== Homo sapiens DnaJ homolog subfamily C member 1 (DNAJC1) (entries 1 to 256 of 513) ==

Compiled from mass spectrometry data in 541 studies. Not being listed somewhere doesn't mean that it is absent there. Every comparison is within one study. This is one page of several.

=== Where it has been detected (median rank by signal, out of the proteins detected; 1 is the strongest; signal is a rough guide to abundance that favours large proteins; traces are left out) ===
* KMS-34 cells	no. 300 of 4700 (1 study)
* bone marrow plasma cells	no. 380 of 4900 (2 studies, 330 to 430)
* NCI-H929 cells	no. 520 of 8500 (1 study)
* OPM-2 cells	no. 890 of 8100 (1 study)
* fibroblasts (Homo sapiens with Human betaherpesvirus 5)	no. 830 of 6900 (1 study)
* Huh7 cells (Homo sapiens with MERS coronavirus)	no. 1100 of 6900 (1 study)
* LNCaP AI cells	no. 1100 of 6700 (1 study)
* HLE-B3 cells	no. 1000 of 4600 (1 study)
* Flp-In T-REx 293 cells	no. 1500 of 8300 (1 study)
* placenta barrier model	no. 1400 of 7000 (1 study)
* valve interstitial cells	no. 1400 of 7600 (1 study)
* granulosa cells	no. 1000 of 4000 (4 studies, 660 to 1200)
* OV231 cells	no. 1400 of 7200 (1 study)
* proximal tubular epithelial cells	no. 1400 of 6400 (1 study)
* Huh7 cells (Homo sapiens with SARS coronavirus)	no. 1400 of 6500 (1 study)
* astrocytes (Homo sapiens with Severe acute respiratory syndrome coronavirus 2)	no. 1600 of 5600 (1 study)
* HFFF2 cells (Homo sapiens with Human betaherpesvirus 5)	no. 1700 of 6800 (1 study)
* astrocytes	no. 1600 of 5600 (1 study)
* bone marrow stromal stem cells	no. 1300 of 3700 (1 study)
* astrocytes (Homo sapiens with Human immunodeficiency virus 1 with Severe acute respiratory syndrome coronavirus 2)	no. 1600 of 5600 (1 study)
* hepatic stellate cells	no. 1700 of 6400 (1 study)
* tumor	no. 1800 of 6200 (1 study)
* MCF7 and T47D cells	no. 2000 of 7400 (1 study)
* pleura	no. 1700 of 5500 (1 study)
* blood outgrowth endothelial cells	no. 2200 of 8300 (1 study)
* blood serum	no. 860 of 1300 (1 study)
* MDA-MB-231-LM2 cells	no. 1800 of 5600 (1 study)
* 293T cells	no. 2100 of 7600 (1 study)
* liver endothelial cells	no. 2300 of 8400 (1 study)
* 293T cells (Homo sapiens with Severe acute respiratory syndrome coronavirus 2)	no. 2100 of 7600 (1 study)
* OVCAR-8 cells	no. 2000 of 6600 (1 study)
* MFM223 and MDA-MB-231 cells	no. 2100 of 6900 (1 study)
* KG-1a cells	no. 1900 of 6000 (1 study)
* LS1034 cells	no. 2200 of 7900 (1 study)
* metastatic pancreatic ductal adenocarcinoma tumor	no. 2100 of 7000 (1 study)
* MCF7-TR cells	no. 1400 of 3100 (1 study)
* colorectal cancer organoids	no. 2000 of 6200 (1 study)
* lung endothelial cells	no. 2400 of 8500 (1 study)
* coronary artery smooth muscle cells	no. 1500 of 3600 (2 studies, 1500 to 1600)
* N/TERT-1 keratinocytes	no. 2200 of 6900 (1 study)
* Huh7 cells (Homo sapiens with Severe acute respiratory syndrome coronavirus 2)	no. 2000 of 5900 (2 studies, 1400 to 2600)
* A549 cells (Homo sapiens with Simian adenovirus Y25 with Severe acute respiratory syndrome coronavirus 2)	no. 2100 of 6400 (1 study)
* pericytes (Homo sapiens with Severe acute respiratory syndrome coronavirus 2)	no. 2100 of 6500 (1 study)
* GP2d cells	no. 2100 of 6200 (1 study)
* pancreas	no. 1900 of 5400 (4 studies, 1200 to 3500)
* exocrine pancreas	no. 2000 of 5800 (2 studies, 1600 to 2400)
* SK-MEL-147 cells	no. 2400 of 8000 (1 study)
* A549 cells (Homo sapiens with Influenza A virus)	no. 2500 of 8800 (2 studies, 1600 to 3400)
* BT-549 cells	no. 2300 of 7200 (2 studies, 1800 to 2700)
* VL-17A cells	no. 2100 of 6100 (1 study)
* cardiac endothelial cells	no. 2500 of 8400 (1 study)
* pericytes (Homo sapiens with Human immunodeficiency virus 1 with Severe acute respiratory syndrome coronavirus 2)	no. 2200 of 6500 (1 study)
* KM12L4a cells	no. 2000 of 5600 (1 study)
* TEX cells	no. 2300 of 6800 (1 study)
* brain endothelial cells	no. 2600 of 8500 (1 study)
* kidney endothelial cells	no. 2600 of 8500 (1 study)
* BT-474 cells	no. 2200 of 6100 (3 studies, 1700 to 4800)
* MM.1S cells	no. 2100 of 5600 (8 studies, middle half 1400 to 2400)
* PEO1 cells	no. 2200 of 6300 (1 study)
* exocrine pancreas parenchyma	no. 2200 of 5900 (1 study)
* MCF-7 cells	no. 2300 of 6400 (20 studies, middle half 1800 to 3100)
* iPSC-derived cardioids	no. 1900 of 4600 (1 study)
* 2-cell embryo	no. 2200 of 6100 (1 study)
* pericytes	no. 2300 of 6500 (1 study)
* foreskin fibroblasts	no. 2500 of 7200 (1 study)
* THP-1 cells	no. 2300 of 6100 (10 studies, middle half 1400 to 3000)
* bone marrow mesenchymal stromal cells	no. 2000 of 4800 (2 studies, 1900 to 2100)
* germinal vesicle oocytes	no. 2300 of 6000 (1 study)
* KM12 cells	no. 2200 of 5500 (2 studies, 2200 to 2300)
* A673 cells	no. 2400 of 6300 (1 study)
* A549-hACE2 cells	no. 2400 of 6700 (1 study)
* A549-hACE2 cells (Homo sapiens with Severe acute respiratory syndrome coronavirus 2)	no. 2500 of 6700 (1 study)
* prostate tumor orthograft (Homo sapiens with Mus musculus)	no. 1600 of 3000 (1 study)
* Caco-2 cells (Homo sapiens with Severe acute respiratory syndrome coronavirus 2)	no. 2200 of 5200 (3 studies, 2000 to 3600)
* dermal fibroblasts	no. 2300 of 5700 (9 studies, middle half 2000 to 3100)
* cancer-associated fibroblasts	no. 2400 of 6400 (1 study)
* aortic smooth muscle cells	no. 2200 of 5300 (1 study)
* RPMI-8226 cells	no. 2400 of 6200 (2 studies, 1700 to 3100)
* iPSC-derived astrocytes (Homo sapiens with JC polyomavirus)	no. 2700 of 7600 (1 study)
* BT-20 cells	no. 2800 of 8100 (1 study)
* SK-MEL-28 cells	no. 3200 of 11000 (1 study)
* bladder cancer cell lines	no. 2100 of 4900 (1 study)
* aortic endothelial cells	no. 2400 of 6100 (2 studies)
* T-ALL cells	no. 2700 of 7500 (1 study)
* Ishikawa cells	no. 2500 of 6800 (1 study)
* bile duct	no. 2100 of 4600 (1 study)
* Calu-3 cells (Homo sapiens with Severe acute respiratory syndrome coronavirus 2)	no. 2700 of 7400 (3 studies, 2600 to 3300)
* COR-L24 cells	no. 2900 of 8500 (1 study)
* nasal mucosa	no. 2000 of 4000 (1 study)
* pancreatic tumor	no. 2900 of 8200 (2 studies, 2700 to 3000)
* TT cells	no. 2800 of 8100 (1 study)
* SK-BR-3 cells	no. 2400 of 5600 (1 study)
* Huh7 cells	no. 2800 of 7500 (8 studies, middle half 1600 to 3000)
* retinal pigment epithelium	no. 2700 of 7100 (1 study)
* cervical squamous cell carcinoma cells	no. 2600 of 6300 (1 study)
* 3D bone model	no. 1900 of 3300 (1 study)
* ARPE-19 cells	no. 2900 of 8300 (1 study)
* MOLM-13 cells	no. 2800 of 7600 (2 studies, 2200 to 3400)
* LS180 cells	no. 3400 of 11000 (1 study)
* breast tumor	no. 2500 of 5800 (2 studies, 2200 to 2700)
* Calu-3 cells	no. 2800 of 7400 (2 studies, 2300 to 3300)
* LM2 cells	no. 2800 of 7400 (1 study)
* HFF-1 cells (Homo sapiens with Human betaherpesvirus 5)	no. 2300 of 5100 (1 study)
* iPSC-derived endothelial cells	no. 2700 of 6700 (1 study)
* AGS cells	no. 2400 of 5300 (3 studies, 1800 to 2600)
* HFFF-TERT fibroblasts (Homo sapiens with Human betaherpesvirus 5)	no. 2800 of 7000 (2 studies, 2300 to 3200)
* DAOY cells	no. 2800 of 7000 (1 study)
* fibroblasts (Homo sapiens with human cytomegalovirus)	no. 2700 of 6600 (1 study)
* HFFF2 cells	no. 2700 of 6700 (1 study)
* SUM159PT cells	no. 2700 of 6400 (2 studies)
* gastric cancer cell lines	no. 2900 of 7500 (1 study)
* MRC-5 cells (Homo sapiens with Simian adenovirus Y25 with Severe acute respiratory syndrome coronavirus 2)	no. 2600 of 5900 (1 study)
* TIG-3 cells	no. 2700 of 6700 (1 study)
* SU.86.86 cells	no. 3000 of 7900 (1 study)
* ERα-CALUX cells	no. 2300 of 4700 (1 study)
* leukemic stem/progenitor cells	no. 3000 of 7800 (1 study)
* LP-1 cells	no. 3100 of 8100 (1 study)
* HUVEC	no. 2800 of 6500 (5 studies, 2700 to 4100)
* fibroblasts	no. 2900 of 7300 (3 studies, 1800 to 3400)
* ME-1 cells	no. 2600 of 5800 (1 study)
* AML cells	no. 2600 of 5800 (2 studies, 2100 to 3200)
* hepatocytes	no. 2500 of 5200 (2 studies, 2300 to 2700)
* ovarian clear cell carcinoma cells	no. 2700 of 6100 (1 study)
* SaOS-2 cells	no. 2900 of 7000 (1 study)
* synovial fibroblasts	no. 2700 of 6000 (1 study)
* BLM cells	no. 3100 of 7700 (1 study)
* MEL202 R625G-DEG cells	no. 3100 of 7900 (1 study)
* trophoblast stem cells	no. 2300 of 4400 (1 study)
* MRC-5 cells	no. 2700 of 5900 (1 study)
* low-grade serous ovarian carcinoma cell lines	no. 2600 of 5500 (1 study)
* iPSC-derived microglia	no. 2900 of 6500 (1 study)
* cultured cancer cells	no. 3300 of 8300 (1 study)
* MDA-MB-231 cells	no. 2800 of 6400 (15 studies, middle half 2400 to 3300)
* THP-1 macrophages (Homo sapiens with Vaccinia virus)	no. 3000 of 7200 (1 study)
* RCC4 cells	no. 2900 of 6300 (1 study)
* T-REx-293 cells	no. 3400 of 8900 (1 study)
* embryonic stem cells	no. 3400 of 9000 (3 studies, 2900 to 4000)
* skin fibroblasts	no. 2700 of 5700 (3 studies, 2200 to 2900)
* primary hepatocytes	no. 2700 of 5400 (2 studies, 2400 to 2900)
* THP-1 macrophages	no. 2700 of 5500 (7 studies, 2000 to 3500)
* CD4+ CAR-T cells	no. 2600 of 5100 (1 study)
* U-937 cells	no. 2900 of 6100 (4 studies, 2200 to 3500)
* liver spheroids	no. 2800 of 5900 (1 study)
* cholangiocytes	no. 3200 of 7500 (1 study)
* H226 cells	no. 2100 of 3100 (1 study)
* endothelial colony forming cells	no. 3400 of 8300 (1 study)
* midbrain organoids	no. 3000 of 6300 (1 study)
* enteroids	no. 3000 of 6300 (1 study)
* Hs 578T cells	no. 2900 of 5800 (1 study)
* patient-derived tumoroids	no. 3100 of 6600 (1 study)
* fibroblasts (Homo sapiens with Murine respirovirus)	no. 3200 of 7300 (1 study)
* monocytes	no. 2200 of 3400 (1 study)
* A549 cells	no. 3200 of 7100 (20 studies, middle half 2300 to 3500)
* OV81.2 cells	no. 3200 of 7200 (1 study)
* glioblastoma cells	no. 3600 of 8700 (2 studies, 3400 to 3700)
* SET-2 cells	no. 2900 of 5900 (1 study)
* K562 cells	no. 3200 of 6900 (16 studies, middle half 2500 to 3700)
* acute myeloid leukemia cells	no. 2500 of 4300 (1 study)
* induced hepatocytes	no. 3000 of 5900 (1 study)
* NCI-H1568 cells	no. 3300 of 7200 (1 study)
* HT-1080 cells	no. 3600 of 8500 (2 studies, 3500 to 3600)
* lung	no. 3300 of 7300 (4 studies, 700 to 4400)
* embryoid bodies	no. 3300 of 7200 (1 study)
* NCI-H1975 cells	no. 3500 of 7900 (1 study)
* kidney tubular epithelial cells	no. 3700 of 9200 (1 study)
* 1BR3-hTERT cells	no. 3400 of 7400 (1 study)
* pancreatic islets	no. 3000 of 5800 (2 studies, 2100 to 3800)
* kidney tubulointerstitium	no. 3300 of 6800 (1 study)
* SK-OV-3 cells	no. 2500 of 3900 (1 study)
* luminal progenitor cells	no. 3100 of 5800 (1 study)
* MDA-MB-468 cells	no. 3300 of 6700 (3 studies, 2200 to 3500)
* U-87 MG cells	no. 3600 of 7900 (2 studies, 3100 to 4000)
* 22Rv1 cells	no. 3100 of 6000 (5 studies, 1300 to 3600)
* MNT-1 cells	no. 3000 of 5800 (2 studies, 2100 to 4000)
* PSN1 cells	no. 3800 of 8900 (1 study)
* NCI-H2030 cells	no. 3000 of 5600 (2 studies, 2700 to 3300)
* MM6 cells	no. 3100 of 5900 (1 study)
* HEL92.1.7 cells	no. 3100 of 5800 (1 study)
* U2OS cells	no. 3400 of 7000 (10 studies, middle half 2700 to 3900)
* mesenchymal stem cells	no. 3400 of 6900 (2 studies, 3100 to 3700)
* 1321N1 cells	no. 4200 of 11000 (1 study)
* HEL cells	no. 3000 of 5500 (1 study)
* HEK293T cells	no. 3400 of 7100 (17 studies, middle half 2900 to 4100)
* BE(2)-C cells	no. 3500 of 7400 (1 study)
* BeWo b30 cells	no. 2600 of 4000 (1 study)
* mammary epithelial and breast cancer cell lines	no. 2700 of 4300 (1 study)
* MEG-01 cells	no. 3500 of 7300 (2 studies, 2900 to 4200)
* articular chondrocytes	no. 3500 of 7200 (1 study)
* pancreatic stroma	no. 3000 of 5300 (1 study)
* CHME3 cells	no. 2500 of 3800 (1 study)
* SK-MEL-2 cells	no. 3400 of 6600 (1 study)
* neural stem cells	no. 3800 of 8400 (2 studies, 3200 to 4400)
* A549 cells (Homo sapiens with Severe acute respiratory syndrome coronavirus 2)	no. 3200 of 6000 (2 studies, 3100 to 3400)
* HCT116 cells	no. 3400 of 6700 (15 studies, middle half 3000 to 3600)
* HaCaT cells	no. 3900 of 8400 (3 studies, 3600 to 5000)
* pancreatic neuroendocrine neoplasm	no. 3500 of 7000 (1 study)
* colon	no. 2900 of 4800 (3 studies, 2800 to 3800)
* dermal microvascular endothelial cells	no. 3400 of 6500 (1 study)
* brain microvascular endothelial cells	no. 3400 of 6500 (2 studies, 3200 to 3600)
* KM12SM cells	no. 3500 of 6700 (1 study)
* DLD-1 cells	no. 3800 of 7800 (4 studies, 3000 to 5200)
* synovial membrane	no. 3600 of 7000 (1 study)
* GAMG cells	no. 3700 of 7400 (1 study)
* cancer cell lines	no. 3600 of 6900 (2 studies, 3300 to 3900)
* NALM-6 cells	no. 3900 of 8100 (1 study)
* bone marrow mesenchymal stem cells	no. 3600 of 7100 (1 study)
* renal proximal tubular epithelial cells (Homo sapiens with BK polyomavirus)	no. 3700 of 7500 (1 study)
* pancreatic cancer cells	no. 3300 of 5900 (2 studies, 1700 to 4900)
* U1 cells (Homo sapiens with Human immunodeficiency virus 1)	no. 3500 of 6400 (1 study)
* PC-3 cells	no. 3700 of 7500 (5 studies, 3500 to 5100)
* lymphoma cell lines	no. 4100 of 9100 (1 study)
* glioma stem cells	no. 4000 of 8500 (2 studies, 3600 to 4400)
* lentoid bodies	no. 4000 of 8700 (1 study)
* osteoblasts	no. 3700 of 7100 (1 study)
* peripheral blood mononuclear cells	no. 3500 of 6500 (2 studies, 3000 to 4000)
* KM12C cells	no. 3600 of 6800 (1 study)
* oral squamous cell carcinoma	no. 3000 of 4600 (1 study)
* T cells	no. 3200 of 5300 (2 studies, 3000 to 3300)
* prostate cancer organoids	no. 3700 of 7100 (1 study)
* A2780 cells	no. 3800 of 7600 (2 studies, 3200 to 4400)
* MDA-MB-415 cells	no. 2800 of 4000 (1 study)
* H460 cells	no. 3600 of 6500 (1 study)
* HEK293 cells	no. 3700 of 7100 (24 studies, middle half 3100 to 4500)
* monocyte-derived macrophages	no. 3400 of 5800 (5 studies, 2700 to 3800)
* breast	no. 3400 of 5900 (1 study)
* HaCaT cells (Homo sapiens with Human alphaherpesvirus 1)	no. 3600 of 6600 (1 study)
* mobilized peripheral blood CD34+ cells	no. 4100 of 8300 (1 study)
* T47D cells	no. 3400 of 5900 (3 studies, 2900 to 4000)
* iPSC-derived cardiomyocytes	no. 4200 of 8800 (2 studies, 4000 to 4400)
* prostate cancer cells	no. 4400 of 9600 (1 study)
* lung adenocarcinoma cells	no. 3800 of 7100 (2 studies, 3000 to 4600)
* iPSC-derived myoblasts	no. 3400 of 5700 (1 study)
* peripheral blood leukemia cells	no. 3400 of 5600 (3 studies, 3300 to 3700)
* Ewing sarcoma cells	no. 3900 of 7300 (1 study)
* D283 Med cells	no. 4400 of 9600 (1 study)
* HFF-1 cells	no. 3900 of 7200 (2 studies, 3100 to 4600)
* A-498 cells	no. 3900 of 7400 (1 study)
* AC16 cells (Homo sapiens with Severe acute respiratory syndrome coronavirus 2)	no. 3000 of 4400 (1 study)
* RKO cells	no. 3800 of 7000 (3 studies, 3800 to 4800)
* A431 cells	no. 4100 of 8000 (2 studies, 2900 to 5300)
* giant cell tumor of bone cells	no. 3800 of 7000 (1 study)
* CD4+ T cells	no. 4000 of 7700 (2 studies, 3600 to 4500)
* AMO-1 cells	no. 3300 of 5300 (1 study)
* intestinal epithelial cell monolayers	no. 3400 of 5500 (1 study)
* soleus muscle	no. 3500 of 5800 (1 study)
* microglia	no. 3900 of 7200 (1 study)
* SEM cells	no. 4200 of 8100 (1 study)
* head and neck squamous cell carcinoma tumor	no. 4400 of 9200 (1 study)
* colorectal tumor	no. 4200 of 8000 (2 studies)
* tumor pericytes	no. 3500 of 5600 (1 study)
* LPS141 cells	no. 3800 of 6600 (1 study)
* SD-1 cells	no. 3500 of 5700 (1 study)
* renal proximal tubular epithelial cells	no. 4100 of 7500 (1 study)
* kidney cortex	no. 3700 of 6200 (1 study)
* A549-ACE2 cells	no. 3500 of 5700 (3 studies, 1700 to 3800)
* SNU-C5 cells (Homo sapiens with Escherichia coli)	no. 4500 of 9100 (1 study)